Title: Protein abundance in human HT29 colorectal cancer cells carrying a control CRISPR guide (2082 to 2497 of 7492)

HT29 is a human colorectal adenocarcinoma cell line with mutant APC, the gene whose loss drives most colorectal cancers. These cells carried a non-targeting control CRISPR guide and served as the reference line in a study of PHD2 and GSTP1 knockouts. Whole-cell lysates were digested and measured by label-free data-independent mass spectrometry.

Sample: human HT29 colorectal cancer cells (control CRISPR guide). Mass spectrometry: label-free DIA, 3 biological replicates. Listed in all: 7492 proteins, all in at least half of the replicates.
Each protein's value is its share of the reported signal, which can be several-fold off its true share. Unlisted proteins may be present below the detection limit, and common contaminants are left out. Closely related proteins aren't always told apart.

MYO9B (Unconventional myosin-IXb): 52 ppm; PPP1R14B (Protein phosphatase 1 regulatory subunit 14B): 52 ppm; CFAP298 (Cilia- and flagella-associated protein 298): 52 ppm; RBM47 (RNA-binding protein 47): 52 ppm; PREP (Prolyl endopeptidase): 52 ppm; SCFD1 (Sec1 family domain-containing protein 1): 52 ppm; UCKL1 (Uridine-cytidine kinase-like 1): 52 ppm; PSMG2 (Proteasome assembly chaperone 2): 52 ppm; SEPTIN10 (Septin-10): 52 ppm; BUD23 (18S rRNA (guanine-N(7))-methyltransferase): 52 ppm; CENPQ (Centromere protein Q): 52 ppm; RBM33 (RNA-binding protein 33): 52 ppm; LSR (Lipolysis-stimulated lipoprotein receptor): 52 ppm; FAM91A1 (Protein FAM91A1): 52 ppm; TMA16 (Translation machinery-associated protein 16): 52 ppm; CTBP1 (C-terminal-binding protein 1): 52 ppm; RPP30 (Ribonuclease P protein subunit p30): 52 ppm; RNF213 (E3 ubiquitin-protein ligase RNF213): 52 ppm.
PSMF1 (Proteasome inhibitor PI31 subunit): 52 ppm; THOC1 (THO complex subunit 1): 52 ppm; EMC8 (ER membrane protein complex subunit 8): 52 ppm; CNOT4 (CCR4-NOT transcription complex subunit 4): 52 ppm; CAST (Calpastatin): 52 ppm; SRPRA (Signal recognition particle receptor subunit alpha): 52 ppm; ELP3 (Elongator complex protein 3): 52 ppm; SPATS2L (SPATS2-like protein): 52 ppm; SYNGR2 (Synaptogyrin-2): 52 ppm; EIF3J (Eukaryotic translation initiation factor 3 subunit J): 52 ppm; MSH6 (DNA mismatch repair protein Msh6): 52 ppm; PTK7 (Inactive tyrosine-protein kinase 7): 51 ppm; IMPDH1 (Inosine-5'-monophosphate dehydrogenase 1): 51 ppm; ARMT1 (Damage-control phosphatase ARMT1): 51 ppm; ARPC1A (Actin-related protein 2/3 complex subunit 1A): 51 ppm; GNE (Bifunctional UDP-N-acetylglucosamine 2-epimerase/N-acetylmannosamine kinase): 51 ppm; DNAAF10 (Dynein axonemal assembly factor 10): 51 ppm; POLR2H (DNA-directed RNA polymerases I, II, and III subunit RPABC3): 51 ppm.
ALDH6A1 (Methylmalonate-semialdehyde/malonate-semialdehyde dehydrogenase [acylating], mitochondrial): 51 ppm; CAMK2D (Calcium/calmodulin-dependent protein kinase type II subunit delta): 51 ppm; STRN3 (Striatin-3): 51 ppm; PRPSAP1 (Phosphoribosyl pyrophosphate synthase-associated protein 1): 51 ppm; WDR74 (WD repeat-containing protein 74): 51 ppm; SEC61A1 (Protein transport protein Sec61 subunit alpha isoform 1): 51 ppm; SUCLA2 (Succinate--CoA ligase [ADP-forming] subunit beta, mitochondrial): 51 ppm; LAD1 (Ladinin-1): 51 ppm; EXOSC7 (Exosome complex component RRP42): 51 ppm; MIX23 (Protein MIX23): 51 ppm; PPP1R13L (RelA-associated inhibitor): 51 ppm; GCLM (Glutamate--cysteine ligase regulatory subunit): 51 ppm; CDK4 (Cyclin-dependent kinase 4): 51 ppm; PCK2 (Phosphoenolpyruvate carboxykinase [GTP], mitochondrial): 51 ppm; UTP25 (U3 small nucleolar RNA-associated protein 25 homolog): 51 ppm; SEPHS1 (Selenide, water dikinase 1): 51 ppm; VSNL1 (Visinin-like protein 1): 51 ppm; KIAA1217 (Sickle tail protein homolog): 51 ppm.
TAX1BP3 (Tax1-binding protein 3): 51 ppm; FDFT1 (Squalene synthase): 51 ppm; CIAPIN1 (Anamorsin): 51 ppm; ACADSB (Short/branched chain specific acyl-CoA dehydrogenase, mitochondrial): 51 ppm; CALB2 (Calretinin): 51 ppm; SMNDC1 (Survival of motor neuron-related-splicing factor 30): 51 ppm; MCUR1 (Mitochondrial calcium uniporter regulator 1): 51 ppm; EIF2B2 (Translation initiation factor eIF2B subunit beta): 50 ppm; CDCA2 (Cell division cycle-associated protein 2): 50 ppm; PGM2 (Phosphopentomutase): 50 ppm; SGSH (N-sulphoglucosamine sulphohydrolase): 50 ppm; PROCR (Endothelial protein C receptor): 50 ppm; SLC16A1 (Monocarboxylate transporter 1): 50 ppm; BLVRA (Biliverdin reductase A): 50 ppm; PKN2 (Serine/threonine-protein kinase N2): 50 ppm; RAI14 (Ankycorbin): 50 ppm; ENOPH1 (Enolase-phosphatase E1): 50 ppm; RIOX2 (Ribosomal oxygenase 2): 50 ppm.
ATP6V1G1 (V-type proton ATPase subunit G 1): 50 ppm; ASF1B (Histone chaperone ASF1B): 50 ppm; TRIP10 (Cdc42-interacting protein 4): 50 ppm; CPSF3 (Cleavage and polyadenylation specificity factor subunit 3): 50 ppm; RNF181 (E3 ubiquitin-protein ligase RNF181): 50 ppm; BID (BH3-interacting domain death agonist): 50 ppm; SMARCB1 (SWI/SNF-related matrix-associated actin-dependent regulator of chromatin subfamily B member 1): 50 ppm; RAD21 (Double-strand-break repair protein rad21 homolog): 50 ppm; COPS3 (COP9 signalosome complex subunit 3): 50 ppm; RNMT (mRNA cap guanine-N(7) methyltransferase): 50 ppm; B2M (Beta-2-microglobulin): 50 ppm; OGT (UDP-N-acetylglucosamine--peptide N-acetylglucosaminyltransferase 110 kDa subunit): 50 ppm; JMJD6 (Bifunctional arginine demethylase and lysyl-hydroxylase JMJD6): 50 ppm; FLOT2 (Flotillin-2): 50 ppm; NISCH (Nischarin): 49 ppm; FTH1 (Ferritin heavy chain): 49 ppm; MRPL23 (Large ribosomal subunit protein uL23m): 49 ppm; CEP43 (Centrosomal protein 43): 49 ppm.
COPE (Coatomer subunit epsilon): 49 ppm; PIP4K2C (Phosphatidylinositol 5-phosphate 4-kinase type-2 gamma): 49 ppm; ANKRD52 (Serine/threonine-protein phosphatase 6 regulatory ankyrin repeat subunit C): 49 ppm; PPCS (Phosphopantothenate--cysteine ligase): 49 ppm; SLC25A4 (ADP/ATP translocase 1): 49 ppm; NOP9 (Nucleolar protein 9): 49 ppm; ETHE1 (Persulfide dioxygenase ETHE1, mitochondrial): 49 ppm; UCHL3 (Ubiquitin carboxyl-terminal hydrolase isozyme L3): 49 ppm; PTGR1 (Prostaglandin reductase 1): 49 ppm; OXSR1 (Serine/threonine-protein kinase OSR1): 49 ppm; NUFIP2 (FMR1-interacting protein NUFIP2): 49 ppm; PPIP5K2 (Inositol hexakisphosphate and diphosphoinositol-pentakisphosphate kinase 2): 49 ppm; CDK7 (Cyclin-dependent kinase 7): 49 ppm; RHOG (Rho-related GTP-binding protein RhoG): 49 ppm; ATP13A1 (Endoplasmic reticulum transmembrane helix translocase): 49 ppm; GALK1 (Galactokinase): 49 ppm; STUB1 (E3 ubiquitin-protein ligase CHIP): 49 ppm; UBE2H (Ubiquitin-conjugating enzyme E2 H): 49 ppm.
NOP10 (H/ACA ribonucleoprotein complex subunit 3): 49 ppm; RANBP10 (Ran-binding protein 10): 48 ppm; POP4 (Ribonuclease P protein subunit p29): 48 ppm; CUL4B (Cullin-4B): 48 ppm; ADAM15 (Disintegrin and metalloproteinase domain-containing protein 15): 48 ppm; STT3B (Dolichyl-diphosphooligosaccharide--protein glycosyltransferase subunit STT3B): 48 ppm; PAM16 (Mitochondrial import inner membrane translocase subunit TIM16): 48 ppm; TRAF7 (E3 ubiquitin-protein ligase TRAF7): 48 ppm; VPS33B (Vacuolar protein sorting-associated protein 33B): 48 ppm; MBNL1 (Muscleblind-like protein 1): 48 ppm; NUP42 (Nucleoporin NUP42): 48 ppm; NUDT19 (Acyl-coenzyme A diphosphatase NUDT19): 48 ppm; MMS19 (MMS19 nucleotide excision repair protein homolog): 48 ppm; MISP (Mitotic interactor and substrate of PLK1): 48 ppm; UPF3B (Regulator of nonsense transcripts 3B): 48 ppm; RBM12B (RNA-binding protein 12B): 48 ppm; PRKAA1 (5'-AMP-activated protein kinase catalytic subunit alpha-1): 48 ppm; MMUT (Methylmalonyl-CoA mutase, mitochondrial): 48 ppm.
TBC1D4 (TBC1 domain family member 4): 48 ppm; NCBP2 (Nuclear cap-binding protein subunit 2): 48 ppm; POLR1E (DNA-directed RNA polymerase I subunit RPA49): 48 ppm; HYPK (Huntingtin-interacting protein K): 47 ppm; UBLCP1 (Ubiquitin-like domain-containing CTD phosphatase 1): 47 ppm; USP19 (Ubiquitin carboxyl-terminal hydrolase 19): 47 ppm; MRPL14 (Large ribosomal subunit protein uL14m): 47 ppm; HSDL2 (Hydroxysteroid dehydrogenase-like protein 2): 47 ppm; UBA6 (Ubiquitin-like modifier-activating enzyme 6): 47 ppm; DIDO1 (Death-inducer obliterator 1): 47 ppm; UBE2G2 (Ubiquitin-conjugating enzyme E2 G2): 47 ppm; MON1A (Vacuolar fusion protein MON1 homolog A): 47 ppm; WDR18 (WD repeat-containing protein 18): 47 ppm; THOC3 (THO complex subunit 3): 47 ppm; MCAM (Cell surface glycoprotein MUC18): 47 ppm; INF2 (Inverted formin-2): 47 ppm; CCDC51 (Mitochondrial potassium channel): 47 ppm; GNS (N-acetylglucosamine-6-sulfatase): 47 ppm.
ARL6IP5 (PRA1 family protein 3): 47 ppm; RHPN2 (Rhophilin-2): 47 ppm; ADK (Adenosine kinase): 47 ppm; FAM136A (Protein FAM136A): 47 ppm; IPO8 (Importin-8): 47 ppm; GNA11 (Guanine nucleotide-binding protein subunit alpha-11): 47 ppm; EIF2B3 (Translation initiation factor eIF2B subunit gamma): 47 ppm; GYS1 (Glycogen [starch] synthase, muscle): 47 ppm; CSTF1 (Cleavage stimulation factor subunit 1): 47 ppm; PRKRA (Interferon-inducible double-stranded RNA-dependent protein kinase activator A): 47 ppm; CHTF18 (Chromosome transmission fidelity protein 18 homolog): 47 ppm; CKS1B (Cyclin-dependent kinases regulatory subunit 1): 46 ppm; DBR1 (Lariat debranching enzyme): 46 ppm; RAB5A (Ras-related protein Rab-5A): 46 ppm; KIAA1671 (Uncharacterized protein KIAA1671): 46 ppm; PPFIA1 (Liprin-alpha-1): 46 ppm; MLPH (Melanophilin): 46 ppm; OXA1L (Mitochondrial inner membrane protein OXA1L): 46 ppm.
ZNG1B (Zinc-regulated GTPase metalloprotein activator 1B): 46 ppm; C11orf68 (UPF0696 protein C11orf68): 46 ppm; SDC1 (Syndecan-1): 46 ppm; MICAL3 ([F-actin]-monooxygenase MICAL3): 46 ppm; THUMPD1 (THUMP domain-containing protein 1): 46 ppm; RAB35 (Ras-related protein Rab-35): 46 ppm; GUF1 (Translation factor GUF1, mitochondrial): 46 ppm; VAMP7 (Vesicle-associated membrane protein 7): 46 ppm; CDH3 (Cadherin-3): 46 ppm; MRPL49 (Large ribosomal subunit protein mL49): 46 ppm; FHL2 (Four and a half LIM domains protein 2): 46 ppm; SMC4 (Structural maintenance of chromosomes protein 4): 46 ppm; WDR3 (WD repeat-containing protein 3): 46 ppm; XPO5 (Exportin-5): 46 ppm; ENAH (Protein enabled homolog): 46 ppm; MYO1B (Unconventional myosin-Ib): 46 ppm; SUPT4H1 (Transcription elongation factor SPT4): 46 ppm; NDUFB4 (NADH dehydrogenase [ubiquinone] 1 beta subcomplex subunit 4): 46 ppm.
AP3M1 (AP-3 complex subunit mu-1): 46 ppm; NELFA (Negative elongation factor A): 46 ppm; NKRF (NF-kappa-B-repressing factor): 46 ppm; POLRMT (DNA-directed RNA polymerase, mitochondrial): 46 ppm; EXOSC5 (Exosome complex component RRP46): 46 ppm; SYMPK (Symplekin): 46 ppm; KIF23 (Kinesin-like protein KIF23): 46 ppm; C2orf49 (Ashwin): 46 ppm; NELFCD (Negative elongation factor C/D): 46 ppm; YME1L1 (ATP-dependent zinc metalloprotease YME1L1): 46 ppm; SCO1 (Protein SCO1 homolog, mitochondrial): 46 ppm; MYH14 (Myosin-14): 46 ppm; M6PR (Cation-dependent mannose-6-phosphate receptor): 46 ppm; LRPAP1 (Alpha-2-macroglobulin receptor-associated protein): 46 ppm; ELP1 (Elongator complex protein 1): 46 ppm; LMF2 (Lipase maturation factor 2): 45 ppm; TBL1XR1 (F-box-like/WD repeat-containing protein TBL1XR1): 45 ppm; JPH1 (Junctophilin-1): 45 ppm.
PLS1 (Plastin-1): 45 ppm; MRE11 (Double-strand break repair protein MRE11): 45 ppm; UTP15 (U3 small nucleolar RNA-associated protein 15 homolog): 45 ppm; TM9SF3 (Transmembrane 9 superfamily member 3): 45 ppm; AP1B1 (AP-1 complex subunit beta-1): 45 ppm; CDC123 (Translation initiation factor eIF2 assembly protein): 45 ppm; NCEH1 (Neutral cholesterol ester hydrolase 1): 45 ppm; ACAT2 (Acetyl-CoA acetyltransferase, cytosolic): 45 ppm; LTV1 (Protein LTV1 homolog): 45 ppm; CDCP1 (CUB domain-containing protein 1): 45 ppm; RABGGTB (Geranylgeranyl transferase type-2 subunit beta): 45 ppm; GAPVD1 (GTPase-activating protein and VPS9 domain-containing protein 1): 45 ppm; MPRIP (Myosin phosphatase Rho-interacting protein): 45 ppm; UBA3 (NEDD8-activating enzyme E1 catalytic subunit): 45 ppm; SLC29A1 (Equilibrative nucleoside transporter 1): 45 ppm; PPIL1 (Peptidyl-prolyl cis-trans isomerase-like 1): 45 ppm; SLC27A4 (Long-chain fatty acid transport protein 4): 45 ppm; MAP2K3 (Dual specificity mitogen-activated protein kinase kinase 3): 45 ppm.
KCTD5 (BTB/POZ domain-containing protein KCTD5): 45 ppm; CTNNBL1 (Beta-catenin-like protein 1): 45 ppm; UBAP2 (Ubiquitin-associated protein 2): 45 ppm; USP34 (Ubiquitin carboxyl-terminal hydrolase 34): 45 ppm; CARHSP1 (Calcium-regulated heat-stable protein 1): 45 ppm; GAA (Lysosomal alpha-glucosidase): 44 ppm; PPM1F (Protein phosphatase 1F): 44 ppm; MAN1A1 (Mannosyl-oligosaccharide 1,2-alpha-mannosidase IA): 44 ppm; AGK (Acylglycerol kinase, mitochondrial): 44 ppm; GABPA (GA-binding protein alpha chain): 44 ppm; EHD2 (EH domain-containing protein 2): 44 ppm; IMP4 (U3 small nucleolar ribonucleoprotein protein IMP4): 44 ppm; C19orf53 (Leydig cell tumor 10 kDa protein homolog): 44 ppm; MARCKS (Myristoylated alanine-rich C-kinase substrate): 44 ppm; TMEM43 (Transmembrane protein 43): 44 ppm; PDLIM5 (PDZ and LIM domain protein 5): 44 ppm; CEMIP (Cell migration-inducing and hyaluronan-binding protein): 44 ppm; DBNL (Drebrin-like protein): 44 ppm.
SCARB1 (Scavenger receptor class B member 1): 44 ppm; GTF2H3 (General transcription factor IIH subunit 3): 44 ppm; USP3 (Ubiquitin carboxyl-terminal hydrolase 3): 44 ppm; KRT7 (Keratin, type II cytoskeletal 7): 44 ppm; AKT1S1 (Proline-rich AKT1 substrate 1): 44 ppm; DCUN1D1 (DCN1-like protein 1): 44 ppm; MRPL46 (Large ribosomal subunit protein mL46): 44 ppm; MPP7 (MAGUK p55 subfamily member 7): 44 ppm; ARHGAP29 (Rho GTPase-activating protein 29): 44 ppm; SLX9 (Ribosome biogenesis protein SLX9 homolog): 44 ppm; HBS1L (HBS1-like protein): 44 ppm; NUP88 (Nuclear pore complex protein Nup88): 44 ppm; PPP4R2 (Serine/threonine-protein phosphatase 4 regulatory subunit 2): 44 ppm; OXCT1 (Succinyl-CoA:3-ketoacid coenzyme A transferase 1, mitochondrial): 44 ppm; NAPG (Gamma-soluble NSF attachment protein): 44 ppm; PITHD1 (PITH domain-containing protein 1): 44 ppm; NSUN5 (28S rRNA (cytosine-C(5))-methyltransferase): 44 ppm; TMEM70 (Transmembrane protein 70, mitochondrial): 44 ppm.
ARGLU1 (Arginine and glutamate-rich protein 1): 44 ppm; DIP2B (Disco-interacting protein 2 homolog B): 43 ppm; TBC1D15 (TBC1 domain family member 15): 43 ppm; TAF5 (Transcription initiation factor TFIID subunit 5): 43 ppm; CLTB (Clathrin light chain B): 43 ppm; ESRP1 (Epithelial splicing regulatory protein 1): 43 ppm; DYM (Dymeclin): 43 ppm; DYNC1LI2 (Cytoplasmic dynein 1 light intermediate chain 2): 43 ppm; FLII (Protein flightless-1 homolog): 43 ppm; SUPT5H (Transcription elongation factor SPT5): 43 ppm; NAE1 (NEDD8-activating enzyme E1 regulatory subunit): 43 ppm; NAA25 (N-alpha-acetyltransferase 25, NatB auxiliary subunit): 43 ppm; GRK2 (Beta-adrenergic receptor kinase 1): 43 ppm; DDX50 (ATP-dependent RNA helicase DDX50): 43 ppm; NVL (Nuclear valosin-containing protein-like): 43 ppm; DENR (Density-regulated protein): 43 ppm; SNRPF (Small nuclear ribonucleoprotein F): 43 ppm; EIPR1 (EARP and GARP complex-interacting protein 1): 43 ppm.
NUP50 (Nuclear pore complex protein Nup50): 43 ppm; SNX12 (Sorting nexin-12): 43 ppm; MTERF4 (Transcription termination factor 4, mitochondrial): 43 ppm; GORASP2 (Golgi reassembly-stacking protein 2): 43 ppm; LANCL2 (LanC-like protein 2): 43 ppm; CACUL1 (CDK2-associated and cullin domain-containing protein 1): 43 ppm; PSME4 (Proteasome activator complex subunit 4): 43 ppm; NOP14 (Nucleolar protein 14): 43 ppm; GNL2 (Nucleolar GTP-binding protein 2): 43 ppm; LACTB2 (Endoribonuclease LACTB2): 43 ppm; MAPKAPK2 (MAP kinase-activated protein kinase 2): 43 ppm; HPCAL1 (Hippocalcin-like protein 1): 43 ppm; SURF2 (Surfeit locus protein 2): 43 ppm; PPP1CC (Serine/threonine-protein phosphatase PP1-gamma catalytic subunit): 43 ppm; AARSD1 (Alanyl-tRNA editing protein Aarsd1): 43 ppm; ARHGAP8 (Rho GTPase-activating protein 8): 43 ppm; P4HA1 (Prolyl 4-hydroxylase subunit alpha-1): 43 ppm; FXN (Frataxin, mitochondrial): 43 ppm.
SEC24C (Protein transport protein Sec24C): 43 ppm; SLC25A17 (Peroxisomal membrane protein PMP34): 43 ppm; EPS8 (Epidermal growth factor receptor kinase substrate 8): 43 ppm; TMX2 (Thioredoxin-related transmembrane protein 2): 43 ppm; SVIP (Small VCP/p97-interacting protein): 43 ppm; UAP1L1 (UDP-N-acetylhexosamine pyrophosphorylase-like protein 1): 43 ppm; PPT1 (Palmitoyl-protein thioesterase 1): 43 ppm; MRPL17 (Large ribosomal subunit protein bL17m): 42 ppm; PMM2 (Phosphomannomutase 2): 42 ppm; RCL1 (RNA 3'-terminal phosphate cyclase-like protein): 42 ppm; MTA1 (Metastasis-associated protein MTA1): 42 ppm; NDUFAB1 (Acyl carrier protein, mitochondrial): 42 ppm; ARHGAP1 (Rho GTPase-activating protein 1): 42 ppm; RACGAP1 (Rac GTPase-activating protein 1): 42 ppm; PKP3 (Plakophilin-3): 42 ppm; STAG1 (Cohesin subunit SA-1): 42 ppm; ATL3 (Atlastin-3): 42 ppm; CLPX (ATP-dependent clpX-like chaperone, mitochondrial): 42 ppm.
GNPDA2 (Glucosamine-6-phosphate deaminase 2): 42 ppm; NDUFA2 (NADH dehydrogenase [ubiquinone] 1 alpha subcomplex subunit 2): 42 ppm; PRMT7 (Protein arginine N-methyltransferase 7): 42 ppm; GABARAPL2 (Gamma-aminobutyric acid receptor-associated protein-like 2): 42 ppm; CTR9 (RNA polymerase-associated protein CTR9 homolog): 42 ppm; REEP5 (Receptor expression-enhancing protein 5): 42 ppm; HJURP (Holliday junction recognition protein): 42 ppm; NIT2 (Omega-amidase NIT2): 42 ppm; XAB2 (Pre-mRNA-splicing factor SYF1): 42 ppm; CRNKL1 (Crooked neck-like protein 1): 42 ppm; ERLIN2 (Erlin-2): 42 ppm; MRPL18 (Large ribosomal subunit protein uL18m): 42 ppm; PXN (Paxillin): 42 ppm; EGFR (Epidermal growth factor receptor): 42 ppm; ATPAF2 (ATP synthase mitochondrial F1 complex assembly factor 2): 42 ppm; ACADM (Medium-chain specific acyl-CoA dehydrogenase, mitochondrial): 42 ppm; PODXL (Podocalyxin): 42 ppm; NEDD1 (Protein NEDD1): 42 ppm.
SCYL2 (SCY1-like protein 2): 42 ppm; SEC23A (Protein transport protein Sec23A): 42 ppm; SMARCE1 (SWI/SNF-related matrix-associated actin-dependent regulator of chromatin subfamily E member 1): 42 ppm; LRRFIP1 (Leucine-rich repeat flightless-interacting protein 1): 42 ppm; LUZP1 (Leucine zipper protein 1): 42 ppm; SNX8 (Sorting nexin-8): 42 ppm; TRIR (Telomerase RNA component interacting RNase): 42 ppm; UBE4B (Ubiquitin conjugation factor E4 B): 42 ppm; POLR2G (DNA-directed RNA polymerase II subunit RPB7): 42 ppm; DCAF7 (DDB1- and CUL4-associated factor 7): 42 ppm; HSD17B11 (Estradiol 17-beta-dehydrogenase 11): 42 ppm; PDS5A (Sister chromatid cohesion protein PDS5 homolog A): 41 ppm; DPP9 (Dipeptidyl peptidase 9): 41 ppm; HAUS3 (HAUS augmin-like complex subunit 3): 41 ppm; ERAL1 (GTPase Era, mitochondrial): 41 ppm; NRDC (Nardilysin): 41 ppm; BICD2 (Protein bicaudal D homolog 2): 41 ppm; SLC25A24 (Mitochondrial adenyl nucleotide antiporter SLC25A24): 41 ppm.
CTDSPL2 (CTD small phosphatase-like protein 2): 41 ppm; EMSY (BRCA2-interacting transcriptional repressor EMSY): 41 ppm; PQBP1 (Polyglutamine-binding protein 1): 41 ppm; TFCP2 (Alpha-globin transcription factor CP2): 41 ppm; LPCAT1 (Lysophosphatidylcholine acyltransferase 1): 41 ppm; SPDL1 (Protein Spindly): 41 ppm; RBM5 (RNA-binding protein 5): 41 ppm; TIMM17A (Mitochondrial import inner membrane translocase subunit Tim17-A): 41 ppm; MAEA (E3 ubiquitin-protein transferase MAEA): 41 ppm; ISYNA1 (Inositol-3-phosphate synthase 1): 41 ppm; DNAJC19 (Mitochondrial import inner membrane translocase subunit TIM14): 41 ppm; OCIAD2 (OCIA domain-containing protein 2): 41 ppm; RNF40 (E3 ubiquitin-protein ligase BRE1B): 41 ppm; MEF2D (Myocyte-specific enhancer factor 2D): 41 ppm; MGST3 (Glutathione S-transferase 3, mitochondrial): 41 ppm; HMOX1 (Heme oxygenase 1): 41 ppm; RFC3 (Replication factor C subunit 3): 41 ppm; FAM98B (Protein FAM98B): 41 ppm.
SNW1 (SNW domain-containing protein 1): 41 ppm; ACD (Adrenocortical dysplasia protein homolog): 41 ppm; CHAF1B (Chromatin assembly factor 1 subunit B): 41 ppm; CLPTM1 (Putative lipid scramblase CLPTM1): 41 ppm; SMAD3 (Mothers against decapentaplegic homolog 3): 41 ppm; SELENOI (Ethanolaminephosphotransferase 1): 41 ppm; RPP25L (Ribonuclease P protein subunit p25-like protein): 41 ppm; PAK1IP1 (p21-activated protein kinase-interacting protein 1): 41 ppm; AP1G1 (AP-1 complex subunit gamma-1): 40 ppm; ALAS1 (5-aminolevulinate synthase, non-specific, mitochondrial): 40 ppm; PPP6R2 (Serine/threonine-protein phosphatase 6 regulatory subunit 2): 40 ppm; MOCS3 (Adenylyltransferase and sulfurtransferase MOCS3): 40 ppm; NRAS (GTPase NRas): 40 ppm; POLE (DNA polymerase epsilon catalytic subunit A): 40 ppm; MRPL2 (Large ribosomal subunit protein uL2m): 40 ppm; TFIP11 (Tuftelin-interacting protein 11): 40 ppm; MID1IP1 (Mid1-interacting protein 1): 40 ppm; COG5 (Conserved oligomeric Golgi complex subunit 5): 40 ppm.
LEO1 (RNA polymerase-associated protein LEO1): 40 ppm; WDR75 (WD repeat-containing protein 75): 40 ppm; RAB4A (Ras-related protein Rab-4A): 40 ppm; RNASEH2A (Ribonuclease H2 subunit A): 40 ppm; PRAME (Melanoma antigen preferentially expressed in tumors): 40 ppm; CBFB (Core-binding factor subunit beta): 40 ppm; GATAD2A (Transcriptional repressor p66-alpha): 40 ppm; PRIM2 (DNA primase large subunit): 40 ppm; EMC1 (ER membrane protein complex subunit 1): 40 ppm; KIF2C (Kinesin-like protein KIF2C): 40 ppm; FTO (Alpha-ketoglutarate-dependent dioxygenase FTO): 40 ppm; TUBD1 (Tubulin delta chain): 40 ppm; DDX49 (Probable ATP-dependent RNA helicase DDX49): 40 ppm; SH3KBP1 (SH3 domain-containing kinase-binding protein 1): 40 ppm; GRIPAP1 (GRIP1-associated protein 1): 40 ppm; OGFOD1 (Prolyl 3-hydroxylase OGFOD1): 40 ppm; TIMM23 (Mitochondrial import inner membrane translocase subunit Tim23): 40 ppm; PHF6 (PHD finger protein 6): 40 ppm.
SAP30BP (SAP30-binding protein): 40 ppm; IGF2R (Cation-independent mannose-6-phosphate receptor): 40 ppm; SERPINB9 (Serpin B9): 40 ppm; NFKB2 (Nuclear factor NF-kappa-B p100 subunit): 40 ppm; DARS2 (Aspartate--tRNA ligase, mitochondrial): 40 ppm; HSF1 (Heat shock factor protein 1): 40 ppm; RDH11 (Retinol dehydrogenase 11): 40 ppm; INTS13 (Integrator complex subunit 13): 40 ppm; NENF (Neudesin): 40 ppm; DHPS (Deoxyhypusine synthase): 40 ppm; MVK (Mevalonate kinase): 40 ppm; USP9X (Ubiquitin carboxyl-terminal hydrolase 9X): 40 ppm; IPO11 (Importin-11): 40 ppm; MIOS (GATOR2 complex protein MIOS): 40 ppm; DST (Dystonin): 39 ppm; POLR1A (DNA-directed RNA polymerase I subunit RPA1): 39 ppm; MRPS6 (Small ribosomal subunit protein bS6m): 39 ppm; NDUFC2 (NADH dehydrogenase [ubiquinone] 1 subunit C2): 39 ppm.
PUS1 (Pseudouridylate synthase 1 homolog): 39 ppm; AK3 (GTP:AMP phosphotransferase AK3, mitochondrial): 39 ppm.